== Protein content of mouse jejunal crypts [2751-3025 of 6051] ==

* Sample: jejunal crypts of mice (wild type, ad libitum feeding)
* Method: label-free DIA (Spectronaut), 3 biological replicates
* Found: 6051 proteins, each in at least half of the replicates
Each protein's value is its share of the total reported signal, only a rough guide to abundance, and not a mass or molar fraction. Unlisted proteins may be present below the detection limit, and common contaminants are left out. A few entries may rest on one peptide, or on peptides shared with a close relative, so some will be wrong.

2751. Mta1, Metastasis-associated protein MTA1 [Q8K4B0]  49 ppm
2752. Gstm2, Glutathione S-transferase Mu 2 [P15626]  49 ppm
2753. Gstt1, Glutathione S-transferase theta-1 [Q64471]  49 ppm
2754. Arpc1a, Actin-related protein 2/3 complex subunit 1A [Q9R0Q6]  49 ppm
2755. Scamp3, Secretory carrier-associated membrane protein 3 [O35609]  49 ppm
2756. Tac1, Protachykinin-1 [P41539]  49 ppm
2757. Cpsf4, Cleavage and polyadenylation specificity factor subunit 4 [Q8BQZ5]  49 ppm
2758. Pigk, GPI-anchor transamidase [Q9CXY9]  49 ppm
2759. Serpinb5, Serpin B5 [P70124]  49 ppm
2760. Degs2, Sphingolipid delta(4)-desaturase/C4-monooxygenase DES2 [Q8R2F2]  49 ppm
2761. Nck2, Cytoplasmic protein NCK2 [O55033]  49 ppm
2762. Ctsh, Pro-cathepsin H [P49935]  48 ppm
2763. Kif2a, Kinesin-like protein KIF2A [P28740]  48 ppm
2764. Bcl2l13, Bcl-2-like protein 13 [P59017]  48 ppm
2765. Ppip5k2, Inositol hexakisphosphate and diphosphoinositol-pentakisphosphate kinase 2 [Q6ZQB6]  48 ppm
2766. Csnk2a1, Casein kinase II subunit alpha [Q60737]  48 ppm
2767. Nmi, N-myc-interactor [O35309]  48 ppm
2768. Arrb1, Beta-arrestin-1 [Q8BWG8]  48 ppm
2769. Enpp4, Bis(5'-adenosyl)-triphosphatase enpp4 [Q8BTJ4]  48 ppm
2770. Rab3gap2, Rab3 GTPase-activating protein non-catalytic subunit [Q8BMG7]  48 ppm
2771. Sdc4, Syndecan-4 [O35988]  48 ppm
2772. Mpi, Mannose-6-phosphate isomerase [Q924M7]  48 ppm
2773. Tmbim6, Bax inhibitor 1 [Q9D2C7]  48 ppm
2774. Pkp1, Plakophilin-1 [P97350]  48 ppm
2775. Arl2, ADP-ribosylation factor-like protein 2 [Q9D0J4]  48 ppm
2776. Gucy2c, Guanylyl cyclase C [Q3UWA6]  48 ppm
2777. Nob1, RNA-binding protein NOB1 [Q8BW10]  48 ppm
2778. Sgsm3, Small G protein signaling modulator 3 [Q8VCZ6]  48 ppm
2779. Plcd1, 1-phosphatidylinositol 4,5-bisphosphate phosphodiesterase delta-1 [Q8R3B1]  48 ppm
2780. Paf1, RNA polymerase II-associated factor 1 homolog [Q8K2T8]  48 ppm
2781. Gss, Glutathione synthetase [P51855]  48 ppm
2782. Fxn, Frataxin, mitochondrial [O35943]  48 ppm
2783. Mrpl18, Large ribosomal subunit protein uL18m [Q9CQL5]  48 ppm
2784. Hck, Tyrosine-protein kinase HCK [P08103]  48 ppm
2785. Itga1, Integrin alpha-1 [Q3V3R4]  48 ppm
2786. Gla, Alpha-galactosidase A [P51569]  48 ppm
2787. Ttll12, Tubulin--tyrosine ligase-like protein 12 [Q3UDE2]  48 ppm
2788. Tsc22d1, TSC22 domain family protein 1 [P62500]  48 ppm
2789. P03976, Ig kappa chain V-II region 17S29.1  48 ppm
2790. Tor1a, Torsin-1A [Q9ER39]  48 ppm
2791. Qtrt1, Queuine tRNA-ribosyltransferase catalytic subunit 1 [Q9JMA2]  48 ppm
2792. Cops2, COP9 signalosome complex subunit 2 [P61202]  48 ppm
2793. Acss2, Acetyl-coenzyme A synthetase, cytoplasmic [Q9QXG4]  48 ppm
2794. Czib, CXXC motif containing zinc binding protein [Q8BHG2]  48 ppm
2795. Isy1, Pre-mRNA-splicing factor ISY1 homolog [Q69ZQ2]  48 ppm
2796. Rars2, Probable arginine--tRNA ligase, mitochondrial [Q3U186]  48 ppm
2797. Fbp1, Fructose-1,6-bisphosphatase 1 [Q9QXD6]  48 ppm
2798. Cnot10, CCR4-NOT transcription complex subunit 10 [Q8BH15]  48 ppm
2799. Acsl3, Fatty acid CoA ligase Acsl3 [Q9CZW4]  48 ppm
2800. Reep4, Receptor expression-enhancing protein 4 [Q8K072]  48 ppm
2801. Cd81, CD81 antigen [P35762]  48 ppm
2802. Dnajc10, DnaJ homolog subfamily C member 10 [Q9DC23]  48 ppm
2803. Dnaaf10, Dynein axonemal assembly factor 10 [Q8BGF3]  48 ppm
2804. Lsg1, Large subunit GTPase 1 homolog [Q3UM18]  48 ppm
2805. Mrpl46, Large ribosomal subunit protein mL46 [Q9EQI8]  47 ppm
2806. Yif1b, Protein YIF1B [Q9CX30]  47 ppm
2807. Cldn12, Claudin-12 [Q9ET43]  47 ppm, detected in 2 of 3
2808. H2-T3, H-2 class I histocompatibility antigen, TLA(B) alpha chain [P14432]  47 ppm
2809. Actr1b, Beta-centractin [Q8R5C5]  47 ppm
2810. Ptprk, Receptor-type tyrosine-protein phosphatase kappa [P35822]  47 ppm
2811. Gfer, FAD-linked sulfhydryl oxidase ALR [P56213]  47 ppm
2812. Ralgapb, Ral GTPase-activating protein subunit beta [Q8BQZ4]  47 ppm
2813. Cmc1, COX assembly mitochondrial protein homolog [Q9CPZ8]  47 ppm
2814. Ndrg3, Protein NDRG3 [Q9QYF9]  47 ppm
2815. Limk2, LIM domain kinase 2 [O54785]  47 ppm
2816. Pelp1, Proline-, glutamic acid- and leucine-rich protein 1 [Q9DBD5]  47 ppm
2817. Yars2, Tyrosine--tRNA ligase, mitochondrial [Q8BYL4]  47 ppm
2818. Uqcc4, Ubiquinol-cytochrome c reductase complex assembly factor 4 [Q6RUT7]  47 ppm
2819. Prkar1a, cAMP-dependent protein kinase type I-alpha regulatory subunit [Q9DBC7]  47 ppm
2820. Psmf1, Proteasome inhibitor PI31 subunit [Q8BHL8]  47 ppm
2821. Ocln, Occludin [Q61146]  47 ppm
2822. Snx17, Sorting nexin-17 [Q8BVL3]  47 ppm
2823. Bpnt2, Golgi-resident adenosine 3',5'-bisphosphate 3'-phosphatase [Q80V26]  47 ppm
2824. Iba57, Iron-sulfur cluster assembly factor IBA57, mitochondrial [Q8CAK1]  47 ppm
2825. Hmgn2, Non-histone chromosomal protein HMG-17 [P09602]  47 ppm
2826. Trim25, E3 ubiquitin/ISG15 ligase TRIM25 [Q61510]  47 ppm
2827. Nedd4l, E3 ubiquitin-protein ligase NEDD4-like [Q8CFI0]  47 ppm
2828. Rab35, Ras-related protein Rab-35 [Q6PHN9]  47 ppm
2829. Adam10, Disintegrin and metalloproteinase domain-containing protein 10 [O35598]  47 ppm
2830. Mecp2, Methyl-CpG-binding protein 2 [Q9Z2D6]  47 ppm
2831. Cyp4v2, Cytochrome P450 4V2 [Q9DBW0]  47 ppm
2832. Galnt6, Polypeptide N-acetylgalactosaminyltransferase 6 [Q8C7U7]  47 ppm
2833. Spink1, Serine protease inhibitor Kazal-type 1 [P09036]  47 ppm
2834. Exosc4, Exosome complex component RRP41 [Q921I9]  47 ppm
2835. Hmox2, Heme oxygenase 2 [O70252]  47 ppm
2836. Zbtb7a, Zinc finger and BTB domain-containing protein 7A [O88939]  47 ppm
2837. Tubb2a, Tubulin beta-2A chain [Q7TMM9]  47 ppm
2838. Chmp5, Charged multivesicular body protein 5 [Q9D7S9]  47 ppm
2839. Sh3glb1, Endophilin-B1 [Q9JK48]  47 ppm
2840. Exosc9, Exosome complex component RRP45 [Q9JHI7]  47 ppm
2841. Mrpl47, Large ribosomal subunit protein uL29m [Q8K2Y7]  47 ppm
2842. Npepl1, Probable aminopeptidase NPEPL1 [Q6NSR8]  47 ppm
2843. Saal1, Protein SAAL1 [Q9D2C2]  47 ppm
2844. Abhd18, Protein ABHD18 [Q8C1A9]  47 ppm
2845. Mrpl3, Large ribosomal subunit protein uL3m [Q99N95]  47 ppm
2846. Ube2v1, Ubiquitin-conjugating enzyme E2 variant 1 [Q9CZY3]  47 ppm
2847. Avil, Advillin [O88398]  46 ppm
2848. Mrpl20, Large ribosomal subunit protein bL20m [Q9CQL4]  46 ppm
2849. Cryzl1, Quinone oxidoreductase-like protein 1 [Q921W4]  46 ppm
2850. Trmt112, Multifunctional methyltransferase subunit TRM112-like protein [Q9DCG9]  46 ppm
2851. Emc10, ER membrane protein complex subunit 10 [Q3TAS6]  46 ppm
2852. Polr2d, DNA-directed RNA polymerase II subunit RPB4 [Q9D7M8]  46 ppm
2853. Slc44a4, Choline transporter-like protein 4 [Q91VA1]  46 ppm
2854. Phactr4, Phosphatase and actin regulator 4 [Q501J7]  46 ppm
2855. Dhx8, ATP-dependent RNA helicase DHX8 [A2A4P0]  46 ppm
2856. Hsdl2, Hydroxysteroid dehydrogenase-like protein 2 [Q2TPA8]  46 ppm
2857. Rpia, Ribose-5-phosphate isomerase [P47968]  46 ppm
2858. Atp6v0c, V-type proton ATPase 16 kDa proteolipid subunit c [P63082]  46 ppm, detected in 2 of 3
2859. Prp4k, Serine/threonine-protein kinase PRP4 homolog [Q61136]  46 ppm
2860. Ripk1, Receptor-interacting serine/threonine-protein kinase 1 [Q60855]  46 ppm
2861. Fam98b, Protein FAM98B [Q80VD1]  46 ppm
2862. Nipsnap2, Protein NipSnap homolog 2 [O55126]  46 ppm
2863. Mrpl15, Large ribosomal subunit protein uL15m [Q9CPR5]  46 ppm
2864. Mthfd2, Bifunctional methylenetetrahydrofolate dehydrogenase/cyclohydrolase, mitochondrial [P18155]  46 ppm
2865. Dctn4, Dynactin subunit 4 [Q8CBY8]  46 ppm
2866. Tmx3, Protein disulfide-isomerase TMX3 [Q8BXZ1]  46 ppm
2867. Selenbp1, Methanethiol oxidase [P17563]  46 ppm
2868. Cirbp, Cold-inducible RNA-binding protein [P60824]  46 ppm
2869. Aplp2, Amyloid beta precursor like protein 2 [Q06335]  46 ppm
2870. Chd1, Chromodomain-helicase-DNA-binding protein 1 [P40201]  46 ppm
2871. Mrtfb, Myocardin-related transcription factor B [P59759]  46 ppm
2872. Tmem165, Putative divalent cation/proton antiporter TMEM165 [P52875]  46 ppm
2873. Fbln5, Fibulin-5 [Q9WVH9]  46 ppm
2874. Stxbp2, Syntaxin-binding protein 2 [Q64324]  46 ppm
2875. Frmd8, FERM domain-containing protein 8 [Q3UFK8]  46 ppm
2876. Brcc3dc, Lys-63-specific deubiquitinase BRCC36-like [Q7M757]  46 ppm
2877. Tp53bp1, TP53-binding protein 1 [P70399]  46 ppm
2878. Pcmt1, Protein-L-isoaspartate(D-aspartate) O-methyltransferase [P23506]  46 ppm
2879. Ndufa5, NADH dehydrogenase [ubiquinone] 1 alpha subcomplex subunit 5 [Q9CPP6]  46 ppm
2880. Tvp23b, Golgi apparatus membrane protein TVP23 homolog B [Q9D8T4]  46 ppm
2881. Pygb, Glycogen phosphorylase, brain form [Q8CI94]  46 ppm
2882. Ubap2, Ubiquitin-associated protein 2 [Q91VX2]  46 ppm
2883. Tsr2, Pre-rRNA-processing protein TSR2 homolog [Q8C8T8]  46 ppm
2884. Jak1, Tyrosine-protein kinase JAK1 [P52332]  45 ppm
2885. Sult2b1, Sulfotransferase 2B1 [O35400]  45 ppm
2886. Hip1r, Huntingtin-interacting protein 1-related protein [Q9JKY5]  45 ppm
2887. Ifi27l2b, Interferon alpha-inducible protein 27-like protein 2B [Q8VC49]  45 ppm
2888. Gtpbp8, GTP-binding protein 8 [Q9CY28]  45 ppm
2889. Ripk3, Receptor-interacting serine/threonine-protein kinase 3 [Q9QZL0]  45 ppm
2890. Nsdhl, Sterol-4-alpha-carboxylate 3-dehydrogenase, decarboxylating [Q9R1J0]  45 ppm
2891. Rrs1, Ribosome biogenesis regulatory protein homolog [Q9CYH6]  45 ppm
2892. Ppp2r2a, Serine/threonine-protein phosphatase 2A 55 kDa regulatory subunit B alpha isoform [Q6P1F6]  45 ppm
2893. Pet117, Protein PET117 homolog, mitochondrial [P0DJF2]  45 ppm
2894. Nudt19, Acyl-coenzyme A diphosphatase NUDT19 [P11930]  45 ppm
2895. Htatsf1, 17S U2 SnRNP complex component HTATSF1 [Q8BGC0]  45 ppm
2896. Ptpn11, Tyrosine-protein phosphatase non-receptor type 11 [P35235]  45 ppm
2897. Zscan21, Zinc finger and SCAN domain-containing protein 21 [Q07231]  45 ppm
2898. Mtif2, Translation initiation factor IF-2, mitochondrial [Q91YJ5]  45 ppm
2899. Galnt3, Polypeptide N-acetylgalactosaminyltransferase 3 [P70419]  45 ppm
2900. Asah2, Neutral ceramidase [Q9JHE3]  45 ppm
2901. Noc4l, Nucleolar complex protein 4 homolog [Q8BHY2]  45 ppm
2902. Palld, Palladin [Q9ET54]  45 ppm
2903. Fbxo22, F-box only protein 22 [Q78JE5]  45 ppm
2904. Ier3ip1, Immediate early response 3-interacting protein 1 [Q9CR20]  45 ppm, detected in 2 of 3
2905. Actr10, Actin-related protein 10 [Q9QZB7]  45 ppm
2906. Crnkl1, Crooked neck-like protein 1 [P63154]  45 ppm
2907. Pold2, DNA polymerase delta subunit 2 [O35654]  45 ppm
2908. Fermt2, Fermitin family homolog 2 [Q8CIB5]  45 ppm
2909. Slc6a19, Sodium-dependent neutral amino acid transporter B(0)AT1 [Q9D687]  45 ppm
2910. Dnajb1, DnaJ homolog subfamily B member 1 [Q9QYJ3]  45 ppm
2911. Ppp1r10, Serine/threonine-protein phosphatase 1 regulatory subunit 10 [Q80W00]  45 ppm
2912. Pawr, PRKC apoptosis WT1 regulator protein [Q925B0]  45 ppm
2913. Fuca1, Tissue alpha-L-fucosidase [Q99LJ1]  45 ppm
2914. Itpk1, Inositol-tetrakisphosphate 1-kinase [Q8BYN3]  45 ppm
2915. Exosc7, Exosome complex exonuclease RRP42 [Q9D0M0]  45 ppm
2916. Mapre2, Microtubule-associated protein RP/EB family member 2 [Q8R001]  45 ppm
2917. Camsap3, Calmodulin-regulated spectrin-associated protein 3 [Q80VC9]  45 ppm
2918. Rnf7, RING-box protein 2 [Q9WTZ1]  45 ppm
2919. Frk, Tyrosine-protein kinase FRK [Q922K9]  45 ppm
2920. Fsd1l, FSD1-like protein [Q8BYN5]  45 ppm
2921. Syap1, Synapse-associated protein 1 [Q9D5V6]  45 ppm
2922. Uap1l1, UDP-N-acetylhexosamine pyrophosphorylase-like protein 1 [Q3TW96]  45 ppm
2923. Eif3m, Eukaryotic translation initiation factor 3 subunit M [Q99JX4]  45 ppm
2924. Exosc10, Exosome complex component 10 [P56960]  45 ppm
2925. Lyar, Cell growth-regulating nucleolar protein [Q08288]  45 ppm
2926. Mrpl17, Large ribosomal subunit protein bL17m [Q9D8P4]  45 ppm
2927. Micu1, Calcium uptake protein 1, mitochondrial [Q8VCX5]  45 ppm
2928. Hpf1, Histone PARylation factor 1 [Q8CFE2]  45 ppm
2929. Ncaph, Condensin complex subunit 2 [Q8C156]  44 ppm
2930. Nifk, MKI67 FHA domain-interacting nucleolar phosphoprotein [Q91VE6]  44 ppm
2931. Timm22, Mitochondrial import inner membrane translocase subunit Tim22 [Q9CQ85]  44 ppm
2932. Ppp3cb, Serine/threonine-protein phosphatase 2B catalytic subunit beta isoform [P48453]  44 ppm
2933. Msn, Moesin [P26041]  44 ppm
2934. Ifih1, Interferon-induced helicase C domain-containing protein 1 [Q8R5F7]  44 ppm
2935. Uba6, Ubiquitin-like modifier-activating enzyme 6 [Q8C7R4]  44 ppm
2936. Hspbp1, Hsp70-binding protein 1 [Q99P31]  44 ppm
2937. Cdk9, Cyclin-dependent kinase 9 [Q99J95]  44 ppm
2938. Ace2, Angiotensin-converting enzyme 2 [Q8R0I0]  44 ppm
2939. Mtor, Serine/threonine-protein kinase mTOR [Q9JLN9]  44 ppm
2940. Eps15l1, Epidermal growth factor receptor substrate 15-like 1 [Q60902]  44 ppm
2941. Irf3, Interferon regulatory factor 3 [P70671]  44 ppm
2942. Ehd2, EH domain-containing protein 2 [Q8BH64]  44 ppm
2943. Romo1, Reactive oxygen species modulator 1 [P60603]  44 ppm
2944. Dctn3, Dynactin subunit 3 [Q9Z0Y1]  44 ppm
2945. Cyrib, CYFIP-related Rac1 interactor B [Q921M7]  44 ppm
2946. Crat, Carnitine O-acetyltransferase [P47934]  44 ppm
2947. Alad, Delta-aminolevulinic acid dehydratase [P10518]  44 ppm
2948. Ppp5c, Serine/threonine-protein phosphatase 5 [Q60676]  44 ppm
2949. Taf10, Transcription initiation factor TFIID subunit 10 [Q8K0H5]  44 ppm
2950. Ciao2b, Cytosolic iron-sulfur assembly component 2B [Q9D187]  44 ppm
2951. D17h6s53e, Uncharacterized protein C6orf47 homolog [Q9Z1R4]  44 ppm
2952. Stx18, Syntaxin-18 [Q8VDS8]  44 ppm
2953. Tma7, Translation machinery-associated protein 7 [Q8K003]  44 ppm
2954. Gnpat, Dihydroxyacetone phosphate acyltransferase [P98192]  44 ppm
2955. Cpsf1, Cleavage and polyadenylation specificity factor subunit 1 [Q9EPU4]  44 ppm
2956. Luc7l, Putative RNA-binding protein Luc7-like 1 [Q9CYI4]  44 ppm
2957. Maob, Amine oxidase [flavin-containing] B [Q8BW75]  44 ppm
2958. Tsr1, Pre-rRNA-processing protein TSR1 homolog [Q5SWD9]  44 ppm
2959. Pold3, DNA polymerase delta subunit 3 [Q9EQ28]  44 ppm
2960. Rab9a, Ras-related protein Rab-9A [Q9R0M6]  44 ppm
2961. Snx2, Sorting nexin-2 [Q9CWK8]  44 ppm
2962. Nup54, Nuclear pore complex protein Nup54 [Q8BTS4]  44 ppm
2963. Aars2, Alanine--tRNA ligase, mitochondrial [Q14CH7]  44 ppm
2964. Nol7, U3 small nucleolar RNA-associated protein NOL7 [Q9D7Z3]  44 ppm
2965. Uba3, NEDD8-activating enzyme E1 catalytic subunit [Q8C878]  44 ppm
2966. Rab4a, Ras-related protein Rab-4A [P56371]  44 ppm
2967. Mrpl54, Large ribosomal subunit protein mL54 [Q9CPW3]  44 ppm
2968. Nelfe, Negative elongation factor E [P19426]  44 ppm
2969. Gpat3, Glycerol-3-phosphate acyltransferase 3 [Q8C0N2]  44 ppm
2970. Gabpa, GA-binding protein alpha chain [Q00422]  44 ppm
2971. Carhsp1, Calcium-regulated heat stable protein 1 [Q9CR86]  44 ppm
2972. Tbl3, Transducin beta-like protein 3 [Q8C4J7]  44 ppm
2973. Gabpb2, GA-binding protein subunit beta-2 [P81069]  44 ppm
2974. Cfl2, Cofilin-2 [P45591]  43 ppm
2975. Uaca, Uveal autoantigen with coiled-coil domains and ankyrin repeats [Q8CGB3]  43 ppm
2976. Mad2l1, Mitotic spindle assembly checkpoint protein MAD2A [Q9Z1B5]  43 ppm
2977. Cyp2s1, Cytochrome P450 2S1 [Q9DBX6]  43 ppm
2978. Stx5, Syntaxin-5 [Q8K1E0]  43 ppm
2979. Vsig10, V-set and immunoglobulin domain-containing protein 10 [D3YX43]  43 ppm
2980. Mrpl49, Large ribosomal subunit protein mL49 [Q9CQ40]  43 ppm
2981. Smap1, Stromal membrane-associated protein 1 [Q91VZ6]  43 ppm
2982. Sorbs2, Sorbin and SH3 domain-containing protein 2 [Q3UTJ2]  43 ppm
2983. Rbbp9, Serine hydrolase RBBP9 [O88851]  43 ppm
2984. Cdc16, Cell division cycle protein 16 homolog [Q8R349]  43 ppm
2985. Mcmbp, Mini-chromosome maintenance complex-binding protein [Q8R3C0]  43 ppm
2986. Wdr46, WD repeat-containing protein 46 [Q9Z0H1]  43 ppm
2987. Ap3m1, AP-3 complex subunit mu-1 [Q9JKC8]  43 ppm
2988. Nceh1, Neutral cholesterol ester hydrolase 1 [Q8BLF1]  43 ppm
2989. Cog5, Conserved oligomeric Golgi complex subunit 5 [Q8C0L8]  43 ppm
2990. Gpt, Alanine aminotransferase 1 [Q8QZR5]  43 ppm
2991. Tom1, Target of Myb1 membrane trafficking protein [O88746]  43 ppm
2992. Mospd1, Motile sperm domain-containing protein 1 [Q8VEL0]  43 ppm
2993. Mapk14, Mitogen-activated protein kinase 14 [P47811]  43 ppm
2994. Pts, 6-pyruvoyl tetrahydrobiopterin synthase [Q9R1Z7]  43 ppm
2995. Slc28a2, Sodium/nucleoside cotransporter 2 [O88627]  43 ppm
2996. Klc4, Kinesin light chain 4 [Q9DBS5]  43 ppm
2997. Pgm1, Phosphoglucomutase-1 [Q9D0F9]  43 ppm
2998. Shtn1, Shootin-1 [Q8K2Q9]  43 ppm
2999. Ankrd13a, Ankyrin repeat domain-containing protein 13A [Q80UP5]  43 ppm
3000. Gaa, Lysosomal alpha-glucosidase [P70699]  43 ppm
3001. Stk39, STE20/SPS1-related proline-alanine-rich protein kinase [Q9Z1W9]  43 ppm
3002. Iws1, Protein IWS1 homolog [Q8C1D8]  43 ppm
3003. Psmd10, 26S proteasome non-ATPase regulatory subunit 10 [Q9Z2X2]  43 ppm
3004. Rpa1, Replication protein A 70 kDa DNA-binding subunit [Q8VEE4]  43 ppm
3005. Nfkb1, Nuclear factor NF-kappa-B p105 subunit [P25799]  43 ppm
3006. Slc35c1, GDP-fucose transporter 1 [Q8BLX4]  43 ppm, detected in 2 of 3
3007. Cfdp1, Craniofacial development protein 1 [O88271]  43 ppm
3008. Lrrfip2, Leucine-rich repeat flightless-interacting protein 2 [Q91WK0]  43 ppm
3009. Spag9, C-Jun-amino-terminal kinase-interacting protein 4 [Q58A65]  43 ppm
3010. Ccdc12, Coiled-coil domain-containing protein 12 [Q8R344]  43 ppm
3011. Q80WR5, UPF0688 protein C1orf174 homolog  43 ppm
3012. Pigo, GPI ethanolamine phosphate transferase 3, catalytic subunit [Q9JJI6]  43 ppm
3013. Htt, Huntingtin [P42859]  43 ppm
3014. Mcat, Malonyl-CoA-acyl carrier protein transacylase, mitochondrial [Q8R3F5]  43 ppm
3015. Slc7a7, Y+L amino acid transporter 1 [Q9Z1K8]  43 ppm
3016. Swi5, DNA repair protein SWI5 homolog [Q8K3D3]  43 ppm
3017. Flrt2, Leucine-rich repeat transmembrane protein FLRT2 [Q8BLU0]  43 ppm
3018. Guf1, Translation factor Guf1, mitochondrial [Q8C3X4]  43 ppm
3019. Slu7, Pre-mRNA-splicing factor SLU7 [Q8BHJ9]  43 ppm
3020. Slc25a35, Solute carrier family 25 member 35 [Q5SWT3]  43 ppm
3021. Steap3, Metalloreductase STEAP3 [Q8CI59]  43 ppm
3022. Uqcc2, Ubiquinol-cytochrome c reductase complex assembly factor 2 [Q9CQY6]  43 ppm
3023. Taco1, Translational activator of cytochrome c oxidase 1 [Q8K0Z7]  43 ppm
3024. Rab11fip1, Rab11 family-interacting protein 1 [Q9D620]  43 ppm
3025. Armc8, Armadillo repeat-containing protein 8 [Q9DBR3]  43 ppm